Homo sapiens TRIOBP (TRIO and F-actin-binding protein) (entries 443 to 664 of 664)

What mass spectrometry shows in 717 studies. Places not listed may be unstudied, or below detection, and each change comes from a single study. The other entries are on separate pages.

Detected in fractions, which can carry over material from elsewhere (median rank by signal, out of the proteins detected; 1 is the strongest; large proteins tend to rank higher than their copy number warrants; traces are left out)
  fibroblasts, nucleus  rank 590 of 6600 (1 study)
  fibroblasts, nucleus (Homo sapiens with Murine respirovirus)  rank 640 of 6600 (1 study)
  engineered vascular tissue, ECM-enriched extract (guanidine)  rank 730 of 7800 (1 study)
  A549 cells, early endosomes (Homo sapiens with Influenza A virus)  rank 740 of 7400 (1 study)
  glioblastoma cells, mitochondria-associated membranes  rank 780 of 7500 (1 study)
  iPSC-derived cardiac fibroblast matrix, decellularized extracellular matrix  rank 740 of 5700 (1 study)
  keratinocytes, integrin adhesion complexes  rank 430 of 1500 (1 study)
  foreskin fibroblasts, cytoplasm  rank 1100 of 5900 (1 study)
  cerebral cortex, microvessels  rank 1200 of 6100 (1 study)
  engineered vascular tissue, soluble extract  rank 1400 of 8100 (1 study)
  vascular smooth muscle cells, extracellular vesicles  rank 1000 of 3900 (1 study)
  A549 cells, late endosomes (Homo sapiens with Influenza A virus)  rank 1400 of 7200 (1 study)
  RPE1 cells, chromatin  rank 1100 of 4600 (1 study)
  IMR-90 cells, insoluble fraction  rank 1400 of 7300 (1 study)
  HCT116 cells, nucleus  rank 1300 of 4700 (1 study)

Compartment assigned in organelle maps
  cytoplasm  MRC-5 cells, fibroblasts

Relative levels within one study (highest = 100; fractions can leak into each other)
  kidney cancer cell lines 100, central nervous system cancer cell lines 85, ovary cancer cell lines 77, pancreas cancer cell lines 76, down to haematopoietic and lymphoid cancer cell lines 26
  hepatic stellate cells 100, liver sinusoidal endothelial cells 63, Kupffer cells 13, hepatocytes 8
  foreskin fibroblasts 100, embryoid bodies 40, induced pluripotent stem cells 29
  HT-29 cells 100, induced pluripotent stem cells 82, RKO cells 19
  foreskin fibroblasts 100, embryoid bodies 49, embryonic stem cells 41
  foreskin fibroblasts 100, embryoid bodies 63, embryonic stem cells 37
  Caki-2 cells 100, A-498 cells 37, ECRF24 cells 10
  RPMI-7951 cells 100, SK-MEL-3 cells 78, A375 cells 62, SH-4 cells 48, down to SK-MEL-1 cells 35
  COG-LL-394h cells 100, MHH-CALL-3 cells 99, COG-LL-355h cells 93, 380 cells 92, down to MN-60 cells 34
  SU.86.86 cells 100, COR-L24 cells 63, KYSE-270 cells 25, TT cells 19
  foreskin fibroblasts 100, 2102Ep cells 34, embryonic stem cells 31
  HUVEC 100, iPSC-derived endothelial cells 75, induced pluripotent stem cells 31
  fractions of trophectoderm stem cells: extracellular vesicles 100, nanovesicles 51, whole 49
  CAL-33 cells 100, SK-N-AS cells 27, HEK293T cells 22, Jurkat cells 18
  RPE1 cells 100, HCT116 cells 40, U2OS cells 27, HEK293T cells 13
  LPS141 cells 100, SK-MEL-147 cells 85, NCI-H2030 cells 77, A431 cells 65, down to K562 cells 15
  AsPC-1 cells 100, HPAC cells 99, SW1990 cells 57, PANC-1 cells 33, down to MIA PaCa-2 cells 15
  SK-OV-3 cells 100, KURAMOCHI cells 89, CaOV3 cells 72, JHOC-5 cells 62, down to NIH:OVCAR-3 cells 18
  fractions of neural stem cells: nucleus 100, cytosol 48, whole 48
  fractions of MDA-MB-231 cells: large extracellular vesicles 100, small extracellular vesicles 56, motile vesicles 42, blebbisomes 19

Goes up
  human 22Rv1 prostate cancer cells vs human RWPE-1 benign prostate epithelial cells; 22Rv1 prostate cancer cells vs benign RWPE-1 cells, both in MEM: 1.8-fold (n=3)
  human BT-549 breast cancer cells vs human MCF-10A breast epithelial cells; BT-549 triple-negative breast cancer cells vs non-tumorigenic MCF-10A cells: 4-fold (n=9)
  cultured human cells (FamC set); Torin vs DMSO: 1.3-fold (n=4)
  embryoid bodies differentiated from human hi12 iPSCs vs human hi12 induced pluripotent stem cells; embryoid bodies vs iPSCs: 1.3-fold (n=3)
  embryoid bodies differentiated from human HS980 embryonic stem cells vs human HS980 embryonic stem cells; embryoid body differentiation vs undifferentiated stem cells: 1.6-fold (n=3)
  microdissected parenchymal regions of pancreas from pancreatic ductal adenocarcinoma patients; neoplastic parenchyma vs histologically healthy acinar parenchyma: 1.9-fold (n=9)
  human HEK293 cells; ATP5F1B knockout vs wild type: 2-fold (n=3)
  human HEK293 cells; SDHA knockout vs control: 2.4-fold (n=3)
  human HEK293T cells; chronic heat stress 39 °C for 4 days vs 37 °C, wild type: 1.6-fold (n=3)
  human HEK293T cells; chronic heat stress 39 °C for 4 days vs 37 °C, Hsp90α knockout: 2.7-fold (n=3)
  human HEK293T cells; chronic heat stress 39 °C for 4 days vs 37 °C, Hsp90β knockout: 2.2-fold (n=3)
  secreted proteins in serum-free conditioned medium of human HS-5 bone marrow stromal cells; LYN knockout vs wild type: quantified only in LYN KO (n=3)
  proliferative early-passage human IMR90 lung fibroblasts; serum starvation (0.01% FBS, 1 day) vs complete medium: 1.7-fold (n=3)
  human iPSC-derived cardiomyocytes; day 60 vs day 5 of maturation, cTnC D65A mutant: 2.3-fold (n=3)
  human iPSC-derived endothelial cells vs human induced pluripotent stem cells; iPSC-derived endothelial cells (day 21) vs undifferentiated iPSCs: 2.5-fold (n=3)
  human induced pluripotent stem cells differentiated into keratinocytes in culture; day 17 of differentiation vs day 0: 1.8-fold (n=5)
  human K029A melanoma cells; chronic BRAF-inhibitor resistant vs parental, both DMSO-treated: 1.5-fold (n=3)
  human MCF7 breast cancer cells; long-term estrogen-deprived (LTED) vs parental, both serum-starved and unstimulated: 1.6-fold (n=3)
  human MCF7 breast cancer cells; long-term estrogen-deprived (LTED) cells in their own estrogen-free medium vs parental cells in normal medium: 2.2-fold (n=3)
  human MCF7 breast cancer cells; long-term estrogen deprivation vs parental regular medium: 2.7-fold (n=3)
  human MDA-MB-231 breast cancer cells; palbociclib (7 days) vs DMSO, in serum-containing medium: 1.8-fold (n=2)
  human MDA-MB-231 breast cancer cells; palbociclib (7 days) vs DMSO, serum-free medium for the last 24 h: 1.6-fold (n=3)
  human MDA-MB-231 breast cancer cells vs human MCF-10A breast epithelial cells; MDA-MB-231 triple-negative breast cancer cells vs non-tumorigenic MCF-10A cells: 3.3-fold (n=9)
  human OCI-Ly18 diffuse large B cell lymphoma cells; DOT1L inhibitor plus EZH2 inhibitor vs DMSO: 2.3-fold (n=4)
  human PaTu-8988T pancreatic cancer cells; 5 uM brequinar (24 h) vs DMSO: 1.5-fold (n=3)
  human PC3 prostate cancer cells vs human RWPE-1 benign prostate epithelial cells; PC3 prostate cancer cells vs benign RWPE-1 cells, both in MEM: 2.1-fold (n=3)
  human PC-3 prostate cancer cells; β-boswellic acid (50 µM, 48 h) vs untreated: 1.6-fold (n=3)
  human RD-ES Ewing sarcoma cells with doxycycline-inducible EWSR1-FLI1 shRNA; doxycycline-induced EWSR1-FLI1 knockdown vs untreated: 2.2-fold (n=3)
  human ReNcell neural stem cells differentiated into neurons; day 8 vs day 0 of neuronal induction, 2D culture: 1.4-fold (n=2)
  human SEM B-cell acute lymphoblastic leukemia cells carrying an auxin-inducible degron on CTCF; CTCF degradation by IAA (48 h) vs untreated: 1.4-fold (n=3)
  human SH-SY5Y neuroblastoma cells; differentiated vs undifferentiated, wild type: 2-fold (n=3)
  human SH-SY5Y neuroblastoma cells; FT671 vs DMSO, undifferentiated: 1.8-fold (n=3)
  human SH-SY5Y neuroblastoma cells; retinoic acid in 10% FBS for 6 days vs undifferentiated: 2.1-fold (n=3)
  human SH-SY5Y neuroblastoma cells; differentiation for 10 days vs undifferentiated, wild type: 2.2-fold (n=3)
  human SU-DHL-6 diffuse large B cell lymphoma cells; DOT1L inhibitor plus EZH2 inhibitor vs DMSO: 1.7-fold (n=4)
  human U251 glioblastoma cells under continuous temozolomide treatment; temozolomide for 3 days vs untreated: 1.5-fold (n=5)
  human U251 glioblastoma cells under continuous temozolomide treatment; temozolomide for 6 days vs untreated: 1.9-fold (n=5)
  human U251 glioblastoma cells under continuous temozolomide treatment; temozolomide for 10 days vs untreated: 1.6-fold (n=5)

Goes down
  human A1847 ovarian cancer cells; thalidomide-degrader-resistant vs parental: 1.7-fold (n=4)
  human A549 cells; NS1 G184R vs NS1 G184 virus (F103/M106 background): 1.7-fold (n=6)
  primary B cells isolated from human peripheral blood and cultured; EBV infection (2 days) vs uninfected: 1.4-fold (n=3)
  human bone marrow-derived mesenchymal stromal cells expanded in culture; adipogenic differentiation (14 days) vs undifferentiated: 2.6-fold (n=5)
  10-week cortical organoids differentiated from human induced pluripotent stem cells vs human induced pluripotent stem cells (UCLiOO017-A-1 line); cortical organoids (IDMA medium) vs undifferentiated iPSCs: 1.9-fold (n=3)
  cultured human cells; covalent PIN1 inhibitor CL41 vs DMSO: 1.4-fold (n=2)
  human neocortex-derived neuroepithelial stem cell cultures; 30 days of differentiation vs undifferentiated stem cells: 3-fold (n=3)
  human neocortex-derived neuroepithelial stem cell cultures; 60 days of differentiation vs undifferentiated stem cells: 10-fold (n=3)
  human neocortex-derived neuroepithelial stem cell cultures; 90 days of differentiation vs undifferentiated stem cells: 5.7-fold (n=3)
  human neocortex-derived neuroepithelial stem cell cultures; 120 days of differentiation vs undifferentiated stem cells: 4-fold (n=2)
  adipocytes differentiated in culture from stromal vascular fraction cells of human subcutaneous adipose tissue; rosiglitazone vs solvent control: 1.7-fold (n=7)
  human DLD-1 colon cancer cells; 40 µM berberine vs DMSO control: 2.3-fold (n=3, technical repeats)
  laser-microdissected epithelial cells from human fallopian tube lesions and high-grade serous carcinoma; invasive carcinoma vs FOXJ1-negative epithelium: 1.8-fold (n=6)
  human HCT116 colorectal cancer cells; BRG1 knockout after 8 months vs early time point: 1.7-fold (n=2)
  human HCT116 colorectal cancer cells; CSC-enriched spheroids in serum-free 3D culture vs adherent parental cells in serum-containing medium: 2.5-fold (n=3)
  human HFF-1 foreskin fibroblasts; HCMV infection (72 h) vs mock, in wild-type cells: 1.7-fold (n=4)
  human HFF-1 foreskin fibroblasts; HCMV infection (72 h) vs mock, in ZAP knockout cells: 1.6-fold (n=4)
  H9 human embryonic stem cells differentiating into induced neurons by NGN2 induction; day 8 vs day 0 of neuronal differentiation: 1.7-fold (n=2)
  H9 human embryonic stem cells differentiating into induced neurons by NGN2 induction; day 10 vs day 0 of neuronal differentiation: 1.5-fold (n=2)
  H9 human embryonic stem cells differentiating into induced neurons by NGN2 induction; day 12 vs day 0 of neuronal differentiation: 1.5-fold (n=2)
  human iPSC-derived cells carrying doxycycline-inducible NGN2, cultured feeder-free; day 7 of neuronal induction vs undifferentiated iPSCs: 2.7-fold (n=3)
  human iPSC-derived cells carrying doxycycline-inducible NGN2, cultured feeder-free; day 14 of neuronal induction vs undifferentiated iPSCs: 2.5-fold (n=3)
  human induced pluripotent stem cells 201B7 vs human dermal fibroblasts HDF1388 in culture; iPSC 201B7 vs parental dermal fibroblasts: quantified only in Fibroblasts (n=3)
  infrarenal abdominal aorta tissue from human adults; aneurysm tissue without thrombus vs control aorta: 2.4-fold (n=5)
  human KOLF2.1J iPSCs differentiated into neurons in culture; day 3 of neuronal differentiation vs undifferentiated iPSCs: 1.6-fold (n=5)
  human KOLF2.1J iPSCs differentiated into neurons in culture; day 7 of neuronal differentiation vs undifferentiated iPSCs: 1.5-fold (n=5)
  human iPSC-derived (KOLF2.1J) neurons differentiated for 21 days; H1N1 (MOI 5, 5 days) vs mock infection: 1.7-fold (n=3)
  human iPSC-derived (KOLF2.1J) neurons differentiated for 21 days; HSV-1 (MOI 0.1, 5 days) vs mock infection: 1.7-fold (n=3)
  human iPSC-derived (KOLF2.1J) neurons differentiated for 21 days; HSV-1 (MOI 1, 5 days) vs mock infection: 1.7-fold (n=3)
  human Ff-I01 iPSCs differentiated into hepatocyte-like cells in 2D culture; day 4 of differentiation vs day 0 iPSCs: 1.4-fold (n=2)
  human K562 chronic myeloid leukemia cells and their imatinib-resistant derivative ImR; imatinib-resistant ImR vs parental K562, both drug-free: 1.3-fold (n=4)
  immortalized human KM155C25 skeletal muscle satellite cells; differentiation day 2 (48 h) vs proliferating myoblasts (day -1): 1.3-fold (n=3)
  immortalized human KM155C25 skeletal muscle satellite cells; differentiation day 3 (72 h) vs proliferating myoblasts (day -1): 1.6-fold (n=3)
  immortalized human KM155C25 skeletal muscle satellite cells; differentiation day 4 (96 h) vs proliferating myoblasts (day -1): 1.7-fold (n=3)
  formalin-fixed paraffin-embedded liver tissue from patients with hepatocellular carcinoma; lymphocyte-rich hepatocellular carcinoma vs adjacent normal tissue: quantified only in adjacent normal (n=13)
  human LM3 hepatocellular carcinoma cells; MALAT1 knockdown vs negative control: 1.8-fold (n=3)
  human LNCaP cells grown in charcoal-stripped serum medium; 10 nM R1881 vs ethanol vehicle: 1.5-fold (n=3)
  surgically resected lung tissue from lung adenocarcinoma patients; lung adenocarcinoma vs matched adjacent normal lung: 3-fold (n=22)
  lung tissue of non-small cell lung cancer patients; lung tumor vs normal tumor-adjacent tissue: 2-fold (n=25)
  WHO grade I meningioma tumour tissue from patients; formalin-fixed paraffin-embedded vs fresh frozen preservation: 1.5-fold (n=8)
  primary human myotubes differentiated in culture from skeletal muscle myoblasts in serum-free medium; IGF1 supplementation vs none, day 3 of differentiation: 1.8-fold (n=4)
  primary human myotubes differentiated in culture from skeletal muscle myoblasts in serum-free medium; IGF1 supplementation vs none, day 5 of differentiation: 2.4-fold (n=4)
  primary human myotubes differentiated in culture from skeletal muscle myoblasts in serum-free medium; IGF1 supplementation vs none, day 7 of differentiation: 2.6-fold (n=4)
  primary human myotubes differentiated in culture from skeletal muscle myoblasts in serum-free medium; IGF1 supplementation vs none, day 8 of differentiation: 1.8-fold (n=4); this study has 3 more such comparisons
  human PSN1 pancreatic cancer cells; JNJ-64619178 plus indisulam (96 h) vs DMSO: 1.7-fold (n=8)
  in vitro differentiated human SGBS adipocytes; rosiglitazone vs DMSO (4 days): 1.9-fold (n=4)
  in vitro differentiated human SGBS adipocytes; 10 µM TBBPS vs DMSO (4 days): 1.7-fold (n=4)
  in vitro differentiated human SGBS adipocytes; rosiglitazone vs DMSO (8 days): 2.5-fold (n=3)
  in vitro differentiated human SGBS adipocytes; 10 µM TBBPS vs DMSO (8 days): 2-fold (n=4)
  in vitro differentiated human SGBS adipocytes; 10 µM TCBPS vs DMSO (8 days): 1.7-fold (n=4)
  human SKOV3 ovarian cancer cells; PIK3R2 siRNA vs nonspecific siRNA: 1.6-fold (n=3)
  human THP-1 cells; Semliki Forest virus infection vs mock: 1.7-fold (n=4)
  chromatin fraction of human U2OS cells; H2O2 (60 min) vs untreated: 1.7-fold (n=4)
  human UM-Chor1 chordoma cells expressing Cas9; TBXT-inhibiting DARPin D4 vs control DARPin E3_5, both with non-targeting sgRNA: 1.8-fold (n=3)
  human UM-Chor1 chordoma cells expressing Cas9; TBXT-inhibiting DARPin D4 vs control DARPin E3_5, both with IGFBP3 knockout: 1.5-fold (n=3)
  tissue-engineered human veins; reconditioning with whole blood vs decellularized: 1.3-fold (n=15)

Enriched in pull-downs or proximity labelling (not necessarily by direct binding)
  streptavidin pull-downs from human 16HBE bronchial epithelial cells; CAR-BirA BioID vs control construct: 6.8-fold (n=4)
  anti-HA pull-downs from human A549 cells expressing HA-tagged viral proteins; HA-SARS-CoV ORF9b pull-down vs control pull-down: 3.4-fold (n=4)
  streptavidin pull-downs of biotinylated proteins from human ARPE-19 cells stably expressing BirA* fusions; TMEM98-BirA* pull-down vs BirA* alone: 3-fold (n=3)
  anti-FLAG pull-downs from human CHLA-06 atypical teratoid rhabdoid tumor cells; 3xFLAG-AMBRA1 pull-down vs 3xFLAG alone, both with pevonedistat: 4.4-fold (n=5)
  co-immunoprecipitates from human foreskin fibroblasts (HFF); anti-PP1 pull-down vs control IgG, mock-infected, 96 h: 63-fold (n=3)
  streptavidin pull-downs from human Flp-In T-REx HEK293 cells expressing BirA* fusion proteins, treated with tetracycline and biotin; EPHB6-BirA*-FLAG pull-down vs YFP-BirA*-FLAG control: 11-fold (n=3)
  streptavidin pull-downs of biotinylated proteins from human HEK293 cells; APEX2-CFTR WT pull-down vs non-transfected cells: quantified only in APEX2-CFTR WT (n=3)
  pull-downs from the nuclear fraction of DSP-crosslinked human HEK293-F cells; anti-CCT3 IP vs mock IgG IP, nuclear fraction: quantified only in nucleus CCT3 (n=4)
  streptavidin pull-downs from human HEK293T cells; miniTurbo-CSNK1G1 (30 min biotin) vs miniTurbo-V5 alone (60 min biotin): quantified only in CK1γ1 bait (n=3)
  streptavidin pull-downs from human HEK293T cells; miniTurbo-CSNK1G2 (30 min biotin) vs miniTurbo-V5 alone (60 min biotin): quantified only in CK1γ2 bait (n=3)
  streptavidin pull-downs from human HEK293T cells; miniTurbo-CSNK1G3 (30 min biotin) vs miniTurbo-V5 alone (60 min biotin): quantified only in CK1γ3 bait (n=3)
  streptavidin pull-downs from human HEK293 T-REx cells expressing BirA*-FLAG fusions, induced with tetracycline and treated with biotin; EPHA2-BirA*-FLAG BioID vs YFP-BirA*-FLAG control: 12-fold (n=3)
  anti-AAK1 immunoprecipitates from human hTERT RPE1 cells; anti-AAK1 IP from wild-type vs AAK1 knockout cells: 8.3-fold (n=4)
  anti-FLAG pull-downs from human umbilical vein endothelial cells (HUVECs) transduced with adenovirus; FLAG-YAP S127A pull-down vs GFP control pull-down: 7-fold (n=3)
  streptavidin pull-downs of biotinylated proteins from human MRC-5/hTERT lung fibroblasts expressing TurboID fusions; TYK2-TurboID vs TurboID-GFP-NES, both with IFN-α2 for 20 min: 2.3-fold (n=3)
  anti-MFN2 immunoprecipitations from human MShef11 embryonic stem cells vs anti-IgG control immunoprecipitations from human MShef11 embryonic stem cells; MFN2 pull-down vs IgG control pull-down, in wild-type cells: 3.1-fold (n=3)
  anti-IgG, anti-CXXC1 and anti-SETD1 immunoprecipitations from human multiple myeloma cells; CXXC1 pull-down vs IgG control: 4.4-fold (n=4)
  streptavidin pull-downs from human U87MG glioma cells; endocytosed biotinylated capture vs control capture, normoxia: 3.7-fold (n=3)
  streptavidin pull-downs from human U87MG glioma cells; endocytosed biotinylated capture vs control capture, hypoxia: 4.9-fold (n=3)

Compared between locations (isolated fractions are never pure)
  Homo sapiens; embryonal carcinoma cells vs foreskin fibroblasts: 2.7-fold lower (n=3)
  Homo sapiens A549 cells; late vs early endosomes, infected without amphotericin B: 2-fold lower (n=3)
  Homo sapiens; cancer-associated fibroblasts vs cancer cell lines: 6-fold higher (n=3)
  Homo sapiens; embryonic stem cells vs foreskin fibroblasts: 3.2-fold lower (n=3)
  Homo sapiens; fibroblasts vs iPSCs: 3.3-fold higher (n=3)
  Homo sapiens; foreskin fibroblasts vs H9 embryonic stem cells: 2.4-fold higher (n=3)
  Homo sapiens; foreskin fibroblasts vs HS980 embryonic stem cells: 2.6-fold higher (n=3)
  Homo sapiens; hepatic stellate cells vs hepatocytes: 13-fold higher (n=3)
  Homo sapiens; HLE cells vs PH5CH hepatocytes: 1.6-fold higher (n=3)
  Homo sapiens; HUVECs vs iPSCs: 3.2-fold higher (n=3)
  Homo sapiens; KURAMOCHI vs OVSAHO cells: 1.8-fold higher (n=6)
  Homo sapiens; KURAMOCHI vs NIHOVCAR3 cells: 4.5-fold higher (n=6)
  Homo sapiens; liver sinusoidal endothelial cells vs hepatocytes: 7.9-fold higher (n=3)
  laser-microdissected formalin-fixed paraffin-embedded lung sections from people with idiopathic pulmonary fibrosis; blood vessels vs alveoli: 5-fold higher (n=3)
  human neural stem cells; nucleus vs whole cell input: 1.9-fold higher (n=4)
  human neural stem cells; nucleus vs cytosol: 1.7-fold higher (n=4)
  Homo sapiens; stroma vs tumor epithelium: 2.3-fold higher (n=15)
  Homo sapiens; RKO cells vs iPSCs: 4.3-fold lower (n=3)
  Homo sapiens; fibroblast-like synoviocytes vs mesenchymal stromal cells: 1.8-fold higher (n=5)
  Homo sapiens trophectoderm stem cells; extracellular vesicles vs whole cell lysate: 2.1-fold higher (n=6)

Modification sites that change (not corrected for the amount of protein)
  S1176 phosphorylation (Q9H2D6): human pluripotent stem cells differentiating into cerebral organoids; 4 days vs 0 min of differentiation: 2.8-fold lower (n=4)
  S1176 phosphorylation (Q9H2D6): human pluripotent stem cells differentiating into cerebral organoids; 8 days vs 0 min of differentiation: 1.6-fold lower (n=4)
  S1228 phosphorylation (Q9H2D6): human cardiac myocytes (HCM) in culture; 10% serum (10 min) vs untreated: 14-fold lower (n=4)
  S1318 phosphorylation (Q9H2D6): human ML-1 cells; 10% serum (10 min) vs untreated: 2.2-fold higher (n=4)
  S1347 phosphorylation (Q9H2D6): human pluripotent stem cells differentiating into cerebral organoids; 1 day vs 0 min of differentiation: 1.4-fold lower (n=4)
  S1347 phosphorylation (Q9H2D6): human pluripotent stem cells differentiating into cerebral organoids; 4 days vs 0 min of differentiation: 2.5-fold lower (n=4)
  S1348 phosphorylation (Q9H2D6): human pluripotent stem cells differentiating into cerebral organoids; 4 days vs 0 min of differentiation: 2.9-fold lower (n=4)
  S1796 phosphorylation (Q9H2D6): human BT-474 cells; 10% serum (10 min) vs untreated: 2.1-fold higher (n=4)
  S1796 phosphorylation (Q9H2D6): human DLD-1 cells; 10% serum (10 min) vs untreated: 2-fold higher (n=4)
  S1796 phosphorylation (Q9H2D6): human NCI-H358 lung cancer cells; MRTX1257 (24 h) vs DMSO: 1.8-fold lower (n=4)
  S1796 phosphorylation (Q9H2D6): human HaCaT cells; 10% serum (10 min) vs untreated: 1.8-fold higher (n=4)
  S1796 phosphorylation (Q9H2D6): human retinal pigment epithelial cells; USP7 inhibitor (2 h) vs untreated: 2.1-fold higher (n=3)
  S1796 phosphorylation (Q9H2D6): human retinal pigment epithelial cells; USP7 inhibitor (4 h) vs untreated: 2.4-fold higher (n=2)
  S1796 phosphorylation (Q9H2D6): human retinal pigment epithelial cells; okadaic acid vs untreated: 1.8-fold higher (n=3)
  S1796 phosphorylation (Q9H2D6): human skin-derived mast cells cultured from skin; SCF (8 min) vs untreated: quantified only in SCF 8 min (n=3)
  S1796 phosphorylation (Q9H2D6): human SW837 colorectal cancer cells; MRTX1257 (24 h) vs DMSO: 1.4-fold lower (n=4)
  S1949 phosphorylation (Q9H2D6): human BT-474 cells; 10% serum (10 min) vs untreated: 9.9-fold higher (n=4)
  S1949 phosphorylation (Q9H2D6): human retinal pigment epithelial cells; USP7 inhibitor (2 h) vs untreated: 1.5-fold higher (n=3)
  S1949 phosphorylation (Q9H2D6): human retinal pigment epithelial cells; USP7 inhibitor (4 h) vs untreated: 1.5-fold higher (n=2)
  S1949 phosphorylation (Q9H2D6): human retinal pigment epithelial cells; okadaic acid vs untreated: 1.8-fold higher (n=3)
  S1955 phosphorylation (Q9H2D6): washed blood platelets from healthy adult volunteers; CRP-XL (10 µg/ml, 5 min) vs resting: 1.6-fold lower (n=5)
  S1955 phosphorylation (Q9H2D6): human cardiac myocytes (HCM) in culture; 10% serum (10 min) vs untreated: 3.4-fold lower (n=4)
  S1955 phosphorylation (Q9H2D6): human DLD-1 cells; 10% serum (10 min) vs untreated: 2.5-fold lower (n=4)
  S1955 phosphorylation (Q9H2D6): human HaCaT cells; 10% serum (10 min) vs untreated: 4.1-fold lower (n=4)
  S1955 phosphorylation (Q9H2D6): human HCT116 cells; Salmonella infection (30 min) vs uninfected: 2.5-fold lower (n=3)
  S1955 phosphorylation (Q9H2D6): human HCT116 cells; Salmonella infection (2 h) vs uninfected: 1.6-fold lower (n=3)
  S1955 phosphorylation (Q9H2D6): human foreskin fibroblast HFF-1 cells; monkeypox virus infection (12 h) vs mock: 1.7-fold lower (n=5)
  S1955 phosphorylation (Q9H2D6): human MIA PaCa-2 pancreatic cancer cells; MRTX1257 (24 h) vs DMSO: 1.4-fold lower (n=4)
  S1955 phosphorylation (Q9H2D6): human MIA PaCa-2 cells; 10% serum (10 min) vs untreated: 2.6-fold lower (n=4)
  S1955 phosphorylation (Q9H2D6): human ML-1 cells; 10% serum (10 min) vs untreated: 1.5-fold lower (n=4)
  S1955 phosphorylation (Q9H2D6): human retinal pigment epithelial cells; USP7 inhibitor (4 h) vs untreated: 1.4-fold higher (n=2)
  S1955 phosphorylation (Q9H2D6): human pluripotent stem cells differentiating into cerebral organoids; 4 days vs 0 min of differentiation: 1.6-fold lower (n=4)
  S1955 phosphorylation (Q9H2D6): human pluripotent stem cells differentiating into cerebral organoids; 8 days vs 0 min of differentiation: 1.4-fold lower (n=4)
  S1983 phosphorylation (Q9H2D6): human PANC-1 pancreatic carcinoma cells; vvDD-IL2 vaccinia virus infection vs mock: 1.7-fold lower (n=4)
  S1983 phosphorylation (Q9H2D6): human RPE1 epithelial cells; DYRK1B-SFB overexpression (doxycycline, 36 h) vs DYRK1B control line: 1.6-fold higher (n=2)
  S1983 phosphorylation (Q9H2D6): human SW-480 colorectal adenocarcinoma cells; LB-100 (4 µM, 12 h) vs untreated: 1.9-fold higher (n=4)
  S2053 phosphorylation (Q9H2D6): human HCT116 cells; Salmonella infection (2 h) vs uninfected: 1.6-fold lower (n=3)
  S2053 phosphorylation (Q9H2D6): human RPE-1 retinal pigment epithelial cells; kinase-dead DYRK1A(K188R)-SFB vs wild-type DYRK1A-SFB overexpression: 1.6-fold higher (n=4)
  S2091 phosphorylation (Q9H2D6): human cardiac myocytes (HCM) in culture; 10% serum (10 min) vs untreated: 4.1-fold higher (n=4)
  S2091 phosphorylation (Q9H2D6): human ML-1 cells; 10% serum (10 min) vs untreated: 4.6-fold higher (n=4)
  S2362 phosphorylation (Q9H2D6): human retinal pigment epithelial cells; USP7 inhibitor (2 h) vs untreated: 1.4-fold higher (n=3)
  S2362 phosphorylation (Q9H2D6): human retinal pigment epithelial cells; okadaic acid vs untreated: 2.3-fold higher (n=3)
  S44 phosphorylation (Q9H2D6): human ML-1 cells; 10% serum (10 min) vs untreated: 4.6-fold higher (n=4)
  S638 phosphorylation (Q9H2D6): human pluripotent stem cells differentiating into cerebral organoids; 4 days vs 0 min of differentiation: 2.7-fold lower (n=4)
  S638 phosphorylation (Q9H2D6): human pluripotent stem cells differentiating into cerebral organoids; 8 days vs 0 min of differentiation: 1.7-fold lower (n=4)
  S710 phosphorylation (Q9H2D6): human pluripotent stem cells differentiating into cerebral organoids; 4 days vs 0 min of differentiation: 3.7-fold lower (n=4)
  S710 phosphorylation (Q9H2D6): human pluripotent stem cells differentiating into cerebral organoids; 8 days vs 0 min of differentiation: 2-fold lower (n=4)
  S856 phosphorylation (Q9H2D6): human ML-1 cells; 10% serum (10 min) vs untreated: 3.2-fold higher (n=4)
  S88 phosphorylation (Q9H2D6): human pluripotent stem cells differentiating into cerebral organoids; 4 days vs 0 min of differentiation: 2-fold lower (n=4)
  S882 phosphorylation (Q9H2D6): human pluripotent stem cells differentiating into cerebral organoids; 4 days vs 0 min of differentiation: 3-fold lower (n=4)
  S882 phosphorylation (Q9H2D6): human pluripotent stem cells differentiating into cerebral organoids; 8 days vs 0 min of differentiation: 1.6-fold lower (n=4)
  T1997 phosphorylation (Q9H2D6): human ML-1 cells; 10% serum (10 min) vs untreated: 6.3-fold lower (n=4)
  Y1945 phosphorylation (Q9H2D6): human BT-474 cells; 10% serum (10 min) vs untreated: 2.3-fold lower (n=4)